## 3-Hydroxymargaroylglycine

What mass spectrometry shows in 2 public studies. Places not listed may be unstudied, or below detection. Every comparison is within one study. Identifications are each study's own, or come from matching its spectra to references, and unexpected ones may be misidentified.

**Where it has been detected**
colon contents (Mus musculus): 1 study
cecal contents (Mus musculus): 1 study

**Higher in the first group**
restraint stress (collected immediately) vs naive, in caecal contents of adult male conventional C57BL/6J mice: 2.4-fold (n=7)